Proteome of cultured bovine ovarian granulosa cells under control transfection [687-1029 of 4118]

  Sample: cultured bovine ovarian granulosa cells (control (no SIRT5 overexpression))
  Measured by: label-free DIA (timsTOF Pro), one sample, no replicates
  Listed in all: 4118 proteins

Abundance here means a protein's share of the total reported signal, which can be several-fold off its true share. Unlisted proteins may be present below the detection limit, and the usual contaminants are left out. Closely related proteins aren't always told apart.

  Large ribosomal subunit protein eL14 (RPL14): 0.036%
  Cytochrome c oxidase subunit 5B, mitochondrial (COX5B): 0.036%
  Dolichyl-diphosphooligosaccharide--protein glycosyltransferase subunit MAGT1 (MAGT1): 0.036%
  Cystatin domain-containing protein (LOC512805): 0.036%
  ATP-citrate synthase (ACLY): 0.036%
  MICOS complex subunit MIC13 (MICOS13): 0.035%
  Vesicle-associated membrane protein-associated protein B (VAPB): 0.035%
  Cytosol aminopeptidase (LAP3): 0.035%
  Acetyl-CoA acyltransferase 1 (ACAA1): 0.035%
  Craniofacial development protein 2 (CFDP2): 0.035%
  Thyroid hormone receptor associated protein 3 (THRAP3): 0.035%
  26S proteasome non-ATPase regulatory subunit 1 (PSMD1): 0.035%
  Fibrillarin (FBL): 0.035%
  Eukaryotic translation initiation factor 5B (EIF5B): 0.035%
  Lamin-B2 (LMNB2): 0.035%
  RNP24 (TMED2): 0.035%
  Monocarboxylate transporter 1 (SLC16A1): 0.035%
  H1.10 linker histone (H1-10): 0.035%
  Bifunctional glutamate/proline--tRNA ligase (EPRS1): 0.035%
  Small ribosomal subunit protein eS26 (RPS26): 0.035%
  Fumarate hydratase, mitochondrial (FH): 0.035%
  Calcium load-activated calcium channel (TMCO1): 0.035%
  ATP-dependent 6-phosphofructokinase (PFKP): 0.035%
  Transportin-1 (TNPO1): 0.035%
  Carnitine O-palmitoyltransferase 2, mitochondrial (CPT2): 0.035%
  Family with sequence similarity 98 member A (FAM98A): 0.035%
  Phosphoacetylglucosamine mutase (PGM3): 0.035%
  Ferrochelatase, mitochondrial (FECH): 0.035%
  Large ribosomal subunit protein uL6 (RPL9): 0.035%
  Putative helicase MOV-10 (MOV10): 0.035%
  Septin-7 (SEPTIN7): 0.035%
  Succinate dehydrogenase [ubiquinone] iron-sulfur subunit, mitochondrial (SDHB): 0.035%
  Proteasome subunit beta (PSMB1): 0.035%
  Perilipin (PLIN3): 0.035%
  F1N0I9: 0.034%
  Mitochondrial import inner membrane translocase subunit TIM44 (TIMM44): 0.034%
  Succinate--CoA ligase [GDP-forming] subunit beta, mitochondrial (SUCLG2): 0.034%
  Src substrate cortactin (CTTN): 0.034%
  Coatomer subunit delta (ARCN1): 0.034%
  U1 small nuclear ribonucleoprotein 70 kDa (SNRNP70): 0.034%
  Eukaryotic translation initiation factor 4 gamma 2 (EIF4G2): 0.034%
  Cysteine protease ATG4B (ATG4B): 0.034%
  Apoptosis-inducing factor 1, mitochondrial (AIFM1): 0.034%
  EH-domain containing 2 (EHD2): 0.034%
  Fatty acid-binding protein, heart (FABP3): 0.034%
  LMAN2 protein (LMAN2): 0.034%
  Peptidyl-prolyl cis-trans isomerase FKBP3 (FKBP3): 0.034%
  Vesicle-trafficking protein SEC22b (SEC22B): 0.034%
  Proteasome subunit alpha type-6 (PSMA6): 0.034%
  Prolyl endopeptidase (PREP): 0.034%
  Annexin A11 (ANXA11): 0.034%
  Vacuolar protein sorting-associated protein 29 (VPS29): 0.034%
  Interleukin-18 (IL18): 0.034%
  3-hydroxyisobutyrate dehydrogenase, mitochondrial (HIBADH): 0.034%
  Mitochondrial carrier homolog 2 (MTCH2): 0.034%
  FERM domain containing kindlin 2 (FERMT2): 0.034%
  Mitogen-activated protein kinase (MAPK3): 0.033%
  Proteolipid protein 2 (PLP2): 0.033%
  Torsin-1A-interacting protein 1 (TOR1AIP1): 0.033%
  Holocytochrome c-type synthase (HCCS): 0.033%
  Glutaredoxin-3 (GLRX3): 0.033%
  Vacuolar protein sorting-associated protein VTA1 homolog (VTA1): 0.033%
  Interferon-induced protein with tetratricopeptide repeats 5 (IFIT5): 0.033%
  GTP:AMP phosphotransferase AK3, mitochondrial (AK3): 0.033%
  Tubulin tyrosine ligase like 12 (TTLL12): 0.033%
  RNA binding motif protein X-linked (RBMX): 0.033%
  Dystroglycan 1 (DAG1): 0.033%
  Vasodilator-stimulated phosphoprotein (VASP): 0.033%
  Four and a half LIM domains protein 3 (FHL3): 0.033%
  NADH dehydrogenase [ubiquinone] 1 alpha subcomplex subunit 12 (NDUFA12): 0.033%
  E1BMW9: 0.033%
  F-actin-capping protein subunit beta (CAPZB): 0.033%
  RuvB-like helicase (RUVBL1): 0.033%
  Protein enabled homolog (ENAH): 0.033%
  Ubiquitin thioesterase (OTUB1): 0.033%
  Serine/arginine-rich splicing factor 7 (SRSF7): 0.032%
  Myosin light chain 9 (MYL9): 0.032%
  Eukaryotic translation initiation factor 3 subunit I (EIF3I): 0.032%
  Reticulon-3 (RTN3): 0.032%
  Dihydropyrimidinase-related protein 2 (DPYSL2): 0.032%
  G3BP stress granule assembly factor 2 (G3BP2): 0.032%
  Copine-1 (CPNE1): 0.032%
  Fatty acid-binding protein 5 (FABP5): 0.032%
  Spermatid perinuclear RNA-binding protein (STRBP): 0.032%
  Synaptotagmin binding cytoplasmic RNA interacting protein (SYNCRIP): 0.032%
  Succinate--CoA ligase [ADP-forming] subunit beta, mitochondrial (SUCLA2): 0.032%
  Myosin IE (MYO1E): 0.032%
  NADH dehydrogenase [ubiquinone] 1 alpha subcomplex subunit 10, mitochondrial (NDUFA10): 0.032%
  Protein kish-A (TMEM167A): 0.032%
  Regulator of chromosome condensation (RCC1): 0.032%
  F1MM79: 0.032%
  Heteroous nuclear ribonucleoprotein H3 (HNRNPH3): 0.032%
  Phosphatidylinositol 4-kinase alpha (PI4KA): 0.032%
  Protein SGT1 homolog (SUGT1): 0.031%
  ATP synthase peripheral stalk subunit OSCP, mitochondrial (ATP5PO): 0.031%
  Zinc finger and BTB domain-containing protein 7B (ZBTB7B): 0.031%
  non-specific serine/threonine protein kinase (DCLK1): 0.031%
  Cytochrome b5 (CYB5A): 0.031%
  Nuclear autoantigenic sperm protein (NASP): 0.031%
  Ras-related protein Rap-1b (RAP1B): 0.031%
  26S proteasome non-ATPase regulatory subunit 3 (PSMD3): 0.031%
  IPO4 protein (IPO4): 0.031%
  A0A3Q1LFQ2: 0.031%
  Hydroxyacyl-coenzyme A dehydrogenase, mitochondrial (HADH): 0.031%
  Palladin, cytoskeletal associated protein (PALLD): 0.031%
  procollagen-proline 3-dioxygenase (P3H1): 0.031%
  Exportin-1 (XPO1): 0.031%
  Poly [ADP-ribose] polymerase (PARP1): 0.031%
  Glutamine--fructose-6-phosphate aminotransferase [isomerizing] 1 (GFPT1): 0.031%
  26S proteasome non-ATPase regulatory subunit 7 (PSMD7): 0.031%
  Dynamin-1-like protein (DNM1L): 0.031%
  Adenylate kinase 2, mitochondrial (AK2): 0.031%
  Nck-associated protein 1 (NCKAP1): 0.031%
  Alpha-mannosidase (MAN2A1): 0.031%
  Secretory carrier-associated membrane protein 3 (SCAMP3): 0.03%
  Eukaryotic translation initiation factor 2A (EIF2A): 0.03%
  Lactoylglutathione lyase (GLO1): 0.03%
  PRA1 family protein 2 (PRAF2): 0.03%
  Importin 7 (IPO7): 0.03%
  Microtubule associated protein 1B (MAP1B): 0.03%
  Inorganic pyrophosphatase (PPA1): 0.03%
  Translocator protein (TSPO): 0.03%
  Fibronectin (FN1): 0.03%
  A0A3Q1MHP8: 0.03%
  Phosphoglucomutase-1 (PGM1): 0.03%
  5'-3' exonuclease PLD3 (PLD3): 0.03%
  Cathepsin Z (CTSZ): 0.03%
  Prostaglandin reductase 2 (PTGR2): 0.03%
  Large ribosomal subunit protein eL29 (RPL29): 0.03%
  Lysophosphatidylserine lipase ABHD12 (ABHD12): 0.03%
  Rab GDP dissociation inhibitor alpha (GDI1): 0.03%
  Eukaryotic translation initiation factor 1 (EIF1): 0.03%
  Transformer-2 protein homolog beta (TRA2B): 0.03%
  Serine/threonine-protein phosphatase 2A activator (PTPA): 0.03%
  Golgi apparatus protein 1 (GLG1): 0.03%
  C-terminal binding protein 1 (CTBP1): 0.03%
  SEC24 homolog D, COPII coat complex component (SEC24D): 0.03%
  Proteasomal ubiquitin receptor ADRM1 (ADRM1): 0.03%
  EF-hand domain-containing protein D2 (EFHD2): 0.03%
  Golgi-specific brefeldin A-resistance guanine nucleotide exchange factor 1 (GBF1): 0.03%
  Vesicle transport protein GOT1B (GOLT1B): 0.03%
  Adenine phosphoribosyltransferase (APRT): 0.03%
  NADH dehydrogenase [ubiquinone] flavoprotein 1, mitochondrial (NDUFV1): 0.03%
  Sulfide:quinone oxidoreductase, mitochondrial (SQOR): 0.03%
  D-3-phosphoglycerate dehydrogenase (PHGDH): 0.03%
  UV excision repair protein RAD23 homolog B (RAD23B): 0.029%
  Vacuolar protein sorting-associated protein 26A (VPS26A): 0.029%
  Golgin B1 (GOLGB1): 0.029%
  Aldo-keto reductase family 7 member A2 (AKR7A2): 0.029%
  Heat shock protein 75 kDa, mitochondrial (TRAP1): 0.029%
  Vesicle-associated membrane protein 3 (VAMP3): 0.029%
  Target of myb1 membrane trafficking protein (TOM1): 0.029%
  Cation-independent mannose-6-phosphate receptor (IGF2R): 0.029%
  Eukaryotic translation initiation factor 3 subunit F (EIF3F): 0.029%
  NADH dehydrogenase [ubiquinone] iron-sulfur protein 3, mitochondrial (NDUFS3): 0.029%
  Biosis of lysosomal organelles complex 1 subunit 2 (BLOC1S2): 0.029%
  UDP-glucose 6-dehydrogenase (UGDH): 0.029%
  Clathrin interactor 1 (CLINT1): 0.029%
  UTP--glucose-1-phosphate uridylyltransferase (UGP2): 0.029%
  TMEM43 protein (TMEM43): 0.029%
  Glutamine amidotransferase class 1 domain containing 3 (GATD3): 0.029%
  Nuclear migration protein nudC (NUDC): 0.029%
  26S proteasome non-ATPase regulatory subunit 8 (PSMD8): 0.029%
  ELAV-like protein (ELAVL1): 0.029%
  Cathepsin K (CTSK): 0.029%
  A0A3Q1LWF3: 0.029%
  Acidic leucine-rich nuclear phosphoprotein 32 family member A (ANP32A): 0.029%
  CD151 antigen (CD151): 0.029%
  Isochorismatase domain-containing protein 1 (ISOC1): 0.029%
  Ras-related protein Rab-5A (RAB5A): 0.029%
  Eukaryotic translation initiation factor 3 subunit L (EIF3L): 0.029%
  Cofilin-2 (CFL2): 0.029%
  Metadherin (MTDH): 0.029%
  Lanosterol synthase (LSS): 0.029%
  Protein N-terminal glutamine amidohydrolase (NTAQ1): 0.028%
  MICOS complex subunit MIC60 (IMMT): 0.028%
  Kinectin 1 (KTN1): 0.028%
  Eukaryotic translation initiation factor 3 subunit C (EIF3C): 0.028%
  E3 ubiquitin-protein ligase CHIP (STUB1): 0.028%
  Phenylalanine--tRNA ligase beta subunit (FARSB): 0.028%
  Paraspeckle component 1 (PSPC1): 0.028%
  Coronin (CORO1B): 0.028%
  Tricarboxylate transport protein, mitochondrial (SLC25A1): 0.028%
  Eukaryotic translation initiation factor 4 gamma 1 (EIF4G1): 0.028%
  Solute carrier family 2, facilitated glucose transporter member 1 (SLC2A1): 0.028%
  Eukaryotic peptide chain release factor subunit 1 (ETF1): 0.028%
  Programmed cell death 6-interacting protein (PDCD6IP): 0.028%
  Phosphatidylinositol-binding clathrin assembly protein (PICALM): 0.028%
  Myotrophin (MTPN): 0.028%
  A0A3Q1MQU7: 0.028%
  A0A3Q1NJR8: 0.028%
  Regulator of microtubule dynamics protein 1 (RMDN1): 0.028%
  Inhibitor of nuclear factor kappa-B kinase-interacting protein (IKBIP): 0.028%
  Mitochondrial import receptor subunit TOM70 (TOMM70): 0.028%
  LIM domain containing preferred translocation partner in lipoma (LPP): 0.028%
  Sodium/potassium-transporting ATPase subunit beta (ATP1B1): 0.028%
  AP-2 complex subunit alpha-2 (AP2A2): 0.028%
  NADH dehydrogenase [ubiquinone] 1 beta subcomplex subunit 6 (NDUFB6): 0.028%
  ATP-binding cassette sub-family F member 1 (ABCF1): 0.028%
  N-acetylneuraminate-9-phosphate synthase (NANS): 0.028%
  PDZ and LIM domain protein 7 (PDLIM7): 0.028%
  Sterol carrier protein 2 (SCP2): 0.028%
  N-acetylglucosamine-6-sulfatase (GNS): 0.028%
  Carnitine O-acetyltransferase (CRAT): 0.027%
  Proteasome assembly chaperone 1 (PSMG1): 0.027%
  Succinyl-CoA:3-ketoacid-coenzyme A transferase (OXCT1): 0.027%
  Carboxypeptidase (CTSA): 0.027%
  Peptidyl-prolyl cis-trans isomerase FKBP4 (FKBP4): 0.027%
  Succinate dehydrogenase [ubiquinone] flavoprotein subunit, mitochondrial (SDHA): 0.027%
  long-chain-fatty-acid--CoA ligase (ACSL4): 0.027%
  Golgi reassembly stacking protein 2 (GORASP2): 0.027%
  Polypeptide N-acetylgalactosaminyltransferase (GALNT2): 0.027%
  CD166 antigen (ALCAM): 0.027%
  Stathmin (STMN1): 0.027%
  Cholesterol side-chain cleavage enzyme, mitochondrial (CYP11A1): 0.027%
  Peptidyl-tRNA hydrolase 2, mitochondrial (PTRH2): 0.027%
  Splicing factor 3b subunit 2 (SF3B2): 0.027%
  Actin-related protein 10 (ACTR10): 0.027%
  Structural maintenance of chromosomes flexible hinge domain-containing protein 1 (SMCHD1): 0.027%
  Tubulin-specific chaperone E (TBCE): 0.027%
  Dynamin-2 (DNM2): 0.027%
  Transcription intermediary factor 1-beta (TRIM28): 0.027%
  NADH-ubiquinone oxidoreductase chain 5 (MT-ND5): 0.027%
  Protein transport protein Sec61 subunit gamma (SEC61G): 0.026%
  Cytochrome b-c1 complex subunit 8 (UQCRQ): 0.026%
  ATP-dependent 6-phosphofructokinase, liver type (PFKL): 0.026%
  Ubiquitin-conjugating enzyme E2 L3 (UBE2L3): 0.026%
  Protein 4.1 (EPB41L2): 0.026%
  Synaptopodin (SYNPO): 0.026%
  Selenoprotein M (SELENOM): 0.026%
  Dynein light chain roadblock-type 1 (DYNLRB1): 0.026%
  Splicing factor 3B subunit 1 (SF3B1): 0.026%
  Peptidyl-prolyl cis-trans isomerase FKBP11 (FKBP11): 0.026%
  Protein-L-isoaspartate(D-aspartate) O-methyltransferase (PCMT1): 0.026%
  3-hydroxyacyl-CoA dehydrogenase type-2 (HSD17B10): 0.026%
  Drebrin-like protein (DBNL): 0.026%
  Alanyl-tRNA editing protein Aarsd1 (AARSD1): 0.026%
  NADH dehydrogenase [ubiquinone] iron-sulfur protein 5 (NDUFS5): 0.026%
  NADH dehydrogenase [ubiquinone] 1 beta subcomplex subunit 10 (NDUFB10): 0.026%
  Serine beta-lactamase-like protein LACTB, mitochondrial (LACTB): 0.026%
  CCHC-type zinc finger nucleic acid binding protein (CNBP): 0.026%
  Lumican (LUM): 0.026%
  Cytochrome c oxidase subunit 2 (MT-CO2): 0.026%
  Beta-hexosaminidase subunit alpha (HEXA): 0.026%
  Uncharacterized protein (LOC515570): 0.026%
  Signal transducer and activator of transcription (STAT3): 0.026%
  Dynactin subunit 1 (DCTN1): 0.026%
  NADH dehydrogenase [ubiquinone] 1 beta subcomplex subunit 4 (NDUFB4): 0.026%
  ADP-ribosylation factor-like protein 1 (ARL1): 0.026%
  Mitochondrial import inner membrane translocase subunit Tim10 (TIMM10): 0.026%
  Obg-like ATPase 1 (OLA1): 0.026%
  Translin (TSN): 0.026%
  Vesicle-associated membrane protein 8 (VAMP8): 0.026%
  EMD protein (EMD): 0.025%
  Small nuclear ribonucleoprotein Sm D2 (SNRPD2): 0.025%
  Proteasome activator subunit 3 (PSME3): 0.025%
  Large ribosomal subunit protein eL21 (RPL21): 0.025%
  Transferrin receptor protein 1 (TFRC): 0.025%
  ADP-ribosylation factor-like 6 interacting protein 1 (ARL6IP1): 0.025%
  Tubulin beta-3 chain (TUBB3): 0.025%
  Protein disulfide-isomerase TMX3 (TMX3): 0.025%
  Transforming growth factor beta-1-induced transcript 1 protein (TGFB1I1): 0.025%
  Splicing factor 3B subunit 3 (SF3B3): 0.025%
  small monomeric GTPase (RALA): 0.025%
  Cytochrome b5 type B (CYB5B): 0.025%
  LRP chaperone MESD (MESD): 0.025%
  Endoplasmic reticulum resident protein 29 (ERP29): 0.025%
  Mitogen-activated protein kinase 1 (MAPK1): 0.025%
  Glutathione S-transferase 3, mitochondrial (MGST3): 0.025%
  Canopy 2 homolog (Zebrafish) (CNPY2): 0.025%
  Translocon-associated protein subunit alpha (SSR1): 0.025%
  Eukaryotic translation initiation factor 3 subunit H (EIF3H): 0.025%
  Persulfide dioxygenase ETHE1, mitochondrial (ETHE1): 0.025%
  Regulator of nonsense transcripts 1 (UPF1): 0.025%
  COL18A1 protein (COL18A1): 0.025%
  RING-type E3 ubiquitin transferase (RC3H2): 0.025%
  RNA transcription, translation and transport factor protein (RTRAF): 0.025%
  ATP binding cassette subfamily B member 1 (ABCB1): 0.025%
  Cellular retinoic acid-binding protein 2 (CRABP2): 0.025%
  ATP-binding cassette sub-family F member 2 (ABCF2): 0.025%
  Tensin 1 (TNS1): 0.025%
  Small COPII coat GTPase SAR1B (SAR1B): 0.025%
  Plexin-B2 (PLXNB2): 0.025%
  Niban apoptosis regulator 1 (NIBAN1): 0.025%
  Astrocytic phosphoprotein PEA-15 (PEA15): 0.025%
  GMP synthase [glutamine-hydrolyzing] (GMPS): 0.024%
  Transcription and mRNA export factor ENY2 (ENY2): 0.024%
  Platelet-activating factor acetylhydrolase IB subunit alpha (PAFAH1B1): 0.024%
  COP9 signalosome complex subunit 3 (COPS3): 0.024%
  Pyruvate dehydrogenase protein X component (PDHX): 0.024%
  Mitochondrial dicarboxylate carrier (SLC25A10): 0.024%
  G3N3N1: 0.024%
  Transmembrane protein 120A (TMEM120A): 0.024%
  Toll-interacting protein (TOLLIP): 0.024%
  Tapasin (TAPBP): 0.024%
  Dehydrogenase/reductase SDR family member 4 (DHRS4): 0.024%
  Ras-related protein Rab-14 (RAB14): 0.024%
  Endophilin-A2 (SH3GL1): 0.024%
  Bifunctional 3'-phosphoadenosine 5'-phosphosulfate synthase 1 (PAPSS1): 0.024%
  ADP-dependent glucokinase (ADPGK): 0.024%
  Mitochondrial-processing peptidase subunit beta (PMPCB): 0.024%
  Trafficking from ER to golgi regulator (TFG): 0.024%
  SR-related CTD associated factor 4 (SCAF4): 0.024%
  Ubiquitin-like-conjugating enzyme ATG3 (ATG3): 0.024%
  Glutathione S-transferase Mu 1 (GSTM1): 0.024%
  Integrin alpha-6 (ITGA6): 0.024%
  Eukaryotic translation initiation factor 3 subunit M (EIF3M): 0.024%
  Superoxide dismutase [Mn], mitochondrial (SOD2): 0.024%
  A0A3Q1M0E4: 0.024%
  F1N1I9: 0.024%
  Heat shock protein beta-7 (HSPB7): 0.024%
  Laminin subunit beta-1 (LAMB1): 0.024%
  Plasma membrane calcium-transporting ATPase 4 (ATP2B4): 0.024%
  Inactive ADP-ribosyltransferase ARH2 (ADPRHL1): 0.024%
  S-formylglutathione hydrolase (ESD): 0.024%
  6-phosphogluconolactonase (PGLS): 0.023%
  Peroxisomal multifunctional enzyme type 2 (HSD17B4): 0.023%
  116 kDa U5 small nuclear ribonucleoprotein component (EFTUD2): 0.023%
  MICOS complex subunit MIC26 (APOO): 0.023%
  NADH dehydrogenase [ubiquinone] 1 beta subcomplex subunit 7 (NDUFB7): 0.023%
  Lectin, mannose binding 1 (LMAN1): 0.023%
  Delta(24)-sterol reductase (DHCR24): 0.023%
  NADH dehydrogenase [ubiquinone] flavoprotein 2, mitochondrial (NDUFV2): 0.023%
  V-type proton ATPase subunit C 1 (ATP6V1C1): 0.023%
  Large ribosomal subunit protein eL36 (RPL36): 0.023%
  Leucine-rich repeat-containing protein 47 (LRRC47): 0.023%
  Pinin (PNN): 0.023%
  Hsp90 co-chaperone Cdc37 (CDC37): 0.023%
  Tripeptidyl-peptidase 1 (TPP1): 0.023%
  Histone H1.1 (H1-1): 0.023%
  Splicing factor 1 (SF1): 0.023%
  Thymopoietin (TMPO): 0.023%
  Beta-centractin (ACTR1B): 0.023%
  Caveolae-associated protein 3 (CAVIN3): 0.023%
  RAB2A, member RAS onco family (RAB2A): 0.023%
  Solute carrier family 12 member 2 (SLC12A2): 0.023%
  Ras-related protein Rab-5C (RAB5C): 0.023%
  Uncharacterized protein (LOC281376): 0.023%
  Cathepsin B (CTSB): 0.023%
  Glycylpeptide N-tetradecanoyltransferase (NMT1): 0.023%
  Dipeptidyl peptidase 2 (DPP7): 0.023%
  Urokinase plasminogen activator surface receptor (PLAUR): 0.023%
  Centromere/kinetochore protein zw10 homolog (ZW10): 0.023%